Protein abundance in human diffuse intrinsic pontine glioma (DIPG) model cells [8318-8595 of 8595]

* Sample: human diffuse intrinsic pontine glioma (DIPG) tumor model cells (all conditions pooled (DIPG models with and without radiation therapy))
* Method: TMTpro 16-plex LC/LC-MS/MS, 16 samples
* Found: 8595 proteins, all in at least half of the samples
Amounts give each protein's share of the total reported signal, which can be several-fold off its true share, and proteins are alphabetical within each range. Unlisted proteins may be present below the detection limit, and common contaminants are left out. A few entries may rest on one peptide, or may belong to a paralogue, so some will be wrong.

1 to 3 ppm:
* ABCA8 ABC-type organic anion transporter ABCA8
* ACD Adrenocortical dysplasia protein homolog
* ADAMTS4 A disintegrin and metalloproteinase with thrombospondin motifs 4
* ADGRA3 Adhesion G protein-coupled receptor A3
* ADGRL1 Adhesion G protein-coupled receptor L1
* AJM1 Apical junction component 1 homolog
* AKIRIN2 Akirin-2
* AMOT Angiomotin
* ANKRD12 Ankyrin repeat domain-containing protein 12
* ANKRD39 Ankyrin repeat domain-containing protein 39
* ARHGAP39 Rho GTPase-activating protein 39
* ASB1 Ankyrin repeat and SOCS box protein 1
* ASNSD1 Asparagine synthetase domain-containing protein 1
* ATXN7L2 Ataxin-7-like protein 2
* B4DJQ9 cDNA FLJ57510, highly similar to YY1-associated factor 2
* BACH2 Transcription regulator protein BACH2
* BBLN Bublin coiled-coil protein
* BBS1 BBSome complex member BBS1
* BGN Biglycan
* BHMT Betaine--homocysteine S-methyltransferase 1
* BRCA2 Breast cancer type 2 susceptibility protein
* BRF2 Transcription factor IIIB 50 kDa subunit
* C1QTNF4 Complement C1q tumor necrosis factor-related protein 4
* C2orf76 UPF0538 protein C2orf76
* C3orf33 Protein C3orf33
* C4BPB C4b-binding protein beta chain
* C9orf40 Uncharacterized protein C9orf40
* C9orf85 Uncharacterized protein C9orf85
* CACNB1 Voltage-dependent L-type calcium channel subunit beta-1
* CACNB3 Voltage-dependent L-type calcium channel subunit beta-3
* CACNG5 Voltage-dependent calcium channel gamma-5 subunit
* CACNG8 Voltage-dependent calcium channel gamma-8 subunit
* CAMKK1 Calcium/calmodulin-dependent protein kinase kinase 1
* CAPRIN2 Caprin-2
* CARD10 Caspase recruitment domain-containing protein 10
* CBY1 Protein chibby homolog 1
* CCDC158 Coiled-coil domain-containing protein 158
* CCDC191 Coiled-coil domain-containing protein 191
* CD74 HLA class II histocompatibility antigen gamma chain
* CDAN1 Codanin-1
* CDC45 Cell division control protein 45 homolog
* CDH10 Cadherin-10
* CDIN1 CDAN1-interacting nuclease 1
* CDK8 Cyclin-dependent kinase 8
* CENPN Centromere protein N
* CENPVL1 Centromere protein V-like protein 1
* CEP89 Centrosomal protein of 89 kDa
* CHGA Chromogranin-A
* CHRDL1 Chordin-like protein 1
* CIAO3 Cytosolic iron-sulfur assembly component 3
* CLUAP1 Clusterin-associated protein 1
* CMTM6 CKLF-like MARVEL transmembrane domain-containing protein 6
* COX8A Cytochrome c oxidase subunit 8A, mitochondrial
* CPLX1 Complexin-1
* CRIM1 Cysteine-rich motor neuron 1 protein
* DAGLA Diacylglycerol lipase-alpha
* DDX11 ATP-dependent DNA helicase DDX11
* DENND5A DENN domain-containing protein 5A
* DGCR6L Protein DGCR6L
* DGKK Diacylglycerol kinase kappa
* DIS3L DIS3-like exonuclease 1
* DKFZp434N1710 RING-type E3 ubiquitin transferase
* DLG3 Disks large homolog 3
* Dnmt2 DNA cytosine-5 methyltransferase 2 isoform G
* DUSP4 Dual specificity protein phosphatase 4
* E2F6 Transcription factor E2F6
* ECHDC3 Enoyl-CoA hydratase domain-containing protein 3, mitochondrial
* EFCAB2 Dynein regulatory complex protein 8
* EFR3B Protein EFR3 homolog B
* ELP5 Elongator complex protein 5
* EMB Embigin
* ENPP6 Glycerophosphocholine cholinephosphodiesterase ENPP6
* ESRRA Steroid hormone receptor ERR1
* ETAA1 Ewing's tumor-associated antigen 1
* EXO1 Exonuclease 1
* FAM13A Protein FAM13A
* FAM171B Protein FAM171B
* FAM20C Extracellular serine/threonine protein kinase FAM20C
* FAM219B Protein FAM219B
* FBXL12 F-box/LRR-repeat protein 12
* FBXL16 F-box/LRR-repeat protein 16
* FBXO21 F-box only protein 21
* FBXO3 F-box only protein 3
* FBXO7 F-box only protein 7
* FBXO9 F-box only protein 9
* FBXW8 F-box/WD repeat-containing protein 8
* FGFBP3 Fibroblast growth factor-binding protein 3
* FIBIN Fin bud initiation factor homolog
* FIZ1 Flt3-interacting zinc finger protein 1
* FNTB Protein farnesyltransferase subunit beta
* FOS Protein c-Fos
* FOSL2 Fos-related antigen 2
* FSBP Fibrinogen silencer-binding protein
* FZD3 Frizzled-3
* GALNT10 Polypeptide N-acetylgalactosaminyltransferase 10
* GAREM1 GRB2-associated and regulator of MAPK protein 1
* GARRE1 Granule associated Rac and RHOG effector protein 1
* GAS2 Growth arrest-specific protein 2
* GBA2 Non-lysosomal glucosylceramidase
* GOLGA6L1 Golgin subfamily A member 6-like protein 1
* GOLGA6L6 Golgin subfamily A member 6-like protein 6
* GPN2 GPN-loop GTPase 2
* GPRC5A Retinoic acid-induced protein 3
* GRAMD2B GRAM domain-containing protein 2B
* GRIK2 Glutamate receptor ionotropic, kainate 2
* GRK6 G protein-coupled receptor kinase 6
* HAPLN3 Hyaluronan and proteoglycan link protein 3
* HEMK1 MTRF1L release factor glutamine methyltransferase
* HMX1 Homeobox protein HMX1
* HOMEZ Homeobox and leucine zipper protein Homez
* HPS3 BLOC-2 complex member HPS3
* HS6ST1 Heparan-sulfate 6-O-sulfotransferase 1
* HZF40 Zinc finger protein 40
* IFI44L Interferon-induced protein 44-like
* IFT25 Intraflagellar transport protein 25 homolog
* IFT57 Intraflagellar transport protein 57 homolog
* INSRR Insulin receptor-related protein
* IQCE IQ domain-containing protein E
* IQSEC2 IQ motif and SEC7 domain-containing protein 2
* IRAK3 Interleukin-1 receptor-associated kinase 3
* IRF7 Interferon regulatory factor 7
* ISCA2 Iron-sulfur cluster assembly 2 homolog, mitochondrial
* ITGA11 Integrin alpha-11
* ITPKC Inositol-trisphosphate 3-kinase C
* ITPRIPL2 Inositol 1,4,5-trisphosphate receptor-interacting protein-like 2
* JCAD Junctional cadherin 5-associated protein
* KANSL2 KAT8 regulatory NSL complex subunit 2
* KCTD17 BTB/POZ domain-containing protein KCTD17
* KCTD18 BTB/POZ domain-containing protein KCTD18
* KDM2B Lysine-specific demethylase 2B
* KLHL4 Kelch-like protein 4
* KPTN KICSTOR complex protein kaptin
* LRP12 Low-density lipoprotein receptor-related protein 12
* LRRK1 Leucine-rich repeat serine/threonine-protein kinase 1
* LTBP3 Latent-transforming growth factor beta-binding protein 3
* MAST4 Microtubule-associated serine/threonine-protein kinase 4
* MATN2 Matrilin-2
* MBD4 Methyl-CpG-binding domain protein 4
* METAP1D Methionine aminopeptidase 1D, mitochondrial
* MGAT4B Alpha-1,3-mannosyl-glycoprotein 4-beta-N-acetylglucosaminyltransferase B
* MGAT5B Alpha-1,6-mannosylglycoprotein 6-beta-N-acetylglucosaminyltransferase B
* MIS18BP1 Mis18-binding protein 1
* MKKS Alternative protein MKKS
* MLPH Melanophilin
* MOCS1 Molybdenum cofactor biosynthesis protein 1
* MOSPD3 Motile sperm domain-containing protein 3
* MTG2 Mitochondrial ribosome-associated GTPase 2
* NAALADL2 Inactive N-acetylated-alpha-linked acidic dipeptidase-like protein 2
* NADSYN1 Glutamine-dependent NAD(+) synthetase
* NBEAL1 Neurobeachin-like protein 1
* NECAB2 N-terminal EF-hand calcium-binding protein 2
* NETO2 Neuropilin and tolloid-like protein 2
* NEU3 Sialidase-3
* NLK Serine/threonine-protein kinase NLK
* NOCT Nocturnin
* ORC1 Origin recognition complex subunit 1
* PARM1 Prostate androgen-regulated mucin-like protein 1
* PATJ InaD-like protein
* PCNX3 Pecanex-like protein 3
* PDCD2 Programmed cell death protein 2
* PDE7A High affinity 3',5'-cyclic-AMP phosphodiesterase 7A
* PDE8A High affinity cAMP-specific and IBMX-insensitive 3',5'-cyclic phosphodiesterase 8A
* PDSS1 All trans-polyprenyl-diphosphate synthase PDSS1
* PDZD11 PDZ domain-containing protein 11
* PDZD4 PDZ domain-containing protein 4
* PDZRN3 E3 ubiquitin-protein ligase PDZRN3
* PEG3 Paternally-expressed gene 3 protein
* PKIA cAMP-dependent protein kinase inhibitor alpha
* PLEKHA8 Pleckstrin homology domain-containing family A member 8
* PLEKHM3 Pleckstrin homology domain-containing family M member 3
* PLEKHO1 Pleckstrin homology domain-containing family O member 1
* PLK2 Serine/threonine-protein kinase PLK2
* PLXDC2 Plexin domain-containing protein 2
* PNPLA2 Patatin-like phospholipase domain-containing protein 2
* POLL DNA polymerase lambda
* PPM1H Protein phosphatase 1H
* PPP1R14C Protein phosphatase 1 regulatory subunit 14C
* PPP1R16A Protein phosphatase 1 regulatory subunit 16A
* PPP1R3E Protein phosphatase 1 regulatory subunit 3E
* PRDM16 Histone-lysine N-methyltransferase PRDM16
* PROS1 Vitamin K-dependent protein S
* PROSER3 Proline and serine-rich protein 3
* PRXL2B Prostamide/prostaglandin F synthase
* PTX3 Pentraxin-related protein PTX3
* PWWP2B PWWP domain-containing protein 2B
* PXDC1 PX domain-containing protein 1
* PYGO1 Pygopus homolog 1
* PYGO2 Pygopus homolog 2
* R3HCC1L Coiled-coil domain-containing protein R3HCC1L
* RAD54B DNA repair and recombination protein RAD54B
* RAD54L DNA repair and recombination protein RAD54-like
* REC8 Meiotic recombination protein REC8 homolog
* REX1BD Required for excision 1-B domain-containing protein
* RLIG1 RNA ligase 1
* RNF111 E3 ubiquitin-protein ligase Arkadia
* RNF157 E3 ubiquitin ligase RNF157
* RNF170 E3 ubiquitin-protein ligase RNF170
* RPP21 Ribonuclease P protein subunit p21
* RUNDC3A RUN domain-containing protein 3A
* RWDD2B RWD domain-containing protein 2B
* SAMD9L Sterile alpha motif domain-containing protein 9-like
* SATB2 DNA-binding protein SATB2
* SAV1 Protein salvador homolog 1
* SCG3 Secretogranin-3
* SCYL3 Protein-associating with the carboxyl-terminal domain of ezrin
* SEC31B Protein transport protein Sec31B
* SECISBP2L Selenocysteine insertion sequence-binding protein 2-like
* SENP7 Sentrin-specific protease 7
* SERINC3 Serine incorporator 3
* SESN2 Sestrin-2
* SH3GL3 Endophilin-A3
* SHKBP1 SH3KBP1-binding protein 1
* SHPRH E3 ubiquitin-protein ligase SHPRH
* SIMC1 SUMO-interacting motif-containing protein 1
* SIX4 Homeobox protein SIX4
* SLC26A2 Sulfate transporter
* SLC27A3 Long-chain fatty acid transport protein 3
* SLC35F2 Solute carrier family 35 member F2
* SLC9A9 Sodium/hydrogen exchanger 9
* SORCS3 VPS10 domain-containing receptor SorCS3
* SPRED1 Sprouty-related, EVH1 domain-containing protein 1
* SREBF2 Sterol regulatory element-binding protein 2
* ST3GAL1 CMP-N-acetylneuraminate-beta-galactosamide-alpha-2,3-sialyltransferase 1
* SUPT4H1 Transcription elongation factor SPT4
* TAF1C TATA box-binding protein-associated factor RNA polymerase I subunit C
* TAMALIN Protein TAMALIN
* TBC1D14 TBC1 domain family member 14
* TBKBP1 TANK-binding kinase 1-binding protein 1
* TCHP Trichoplein keratin filament-binding protein
* TDRP Testis development-related protein
* THAP4 Peroxynitrite isomerase THAP4
* THSD1 Thrombospondin type-1 domain-containing protein 1
* TICAM1 TIR domain-containing adapter molecule 1
* TLE5 TLE family member 5
* TMCC1 Transmembrane and coiled-coil domains protein 1
* TMCC2 Transmembrane and coiled-coil domains protein 2
* TMEM120A Transmembrane protein 120A
* TMEM120B Transmembrane protein 120B
* TMEM126B Complex I assembly factor TMEM126B, mitochondrial
* TMEM131L Transmembrane protein 131-like
* TMEM132E Transmembrane protein 132E
* TMEM184C Transmembrane protein 184C
* TMEM222 Transmembrane protein 222
* TNKS Poly [ADP-ribose] polymerase tankyrase-1
* TOR4A Torsin-4A
* TYMP Thymidine phosphorylase
* UBXN8 UBX domain-containing protein 8
* UNC13A Protein unc-13 homolog A
* UQCC4 Ubiquinol-cytochrome c reductase complex assembly factor 4
* UVSSA UV-stimulated scaffold protein A
* XKR7 XK-related protein 7
* YAE1 Protein YAE1 homolog
* ZBED4 Zinc finger BED domain-containing protein 4
* ZBTB1 Zinc finger and BTB domain-containing protein 1
* ZBTB40 Zinc finger and BTB domain-containing protein 40
* ZC3H12C Probable ribonuclease ZC3H12C
* ZFPL1 Zinc finger protein-like 1
* ZKSCAN8 Zinc finger protein with KRAB and SCAN domains 8
* ZMAT3 Zinc finger matrin-type protein 3
* ZMAT5 Zinc finger matrin-type protein 5
* ZNF174 Zinc finger protein 174
* ZNF275 Zinc finger protein 275
* ZNF519 Zinc finger protein 519
* ZNF557 Zinc finger protein 557
* ZNF691 Zinc finger protein 691
* ZNF750 Zinc finger protein 750
* ZSCAN26 Zinc finger and SCAN domain-containing protein 26

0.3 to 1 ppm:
* AP4E1 AP-4 complex subunit epsilon-1
* APC2 Adenomatous polyposis coli protein 2
* EIF2AK1 Eukaryotic translation initiation factor 2-alpha kinase 1
* FXYD7 FXYD domain-containing ion transport regulator 7
* HAPSTR1 HUWE1-associated protein modifying stress responses 1
* PIK3C2B Phosphatidylinositol 4-phosphate 3-kinase C2 domain-containing subunit beta
* RNF167 E3 ubiquitin-protein ligase RNF167
* RNF34 E3 ubiquitin-protein ligase RNF34
* SRPX2 Sushi repeat-containing protein SRPX2
* SYPL1 Synaptophysin-like protein 1
* USP31 Ubiquitin carboxyl-terminal hydrolase 31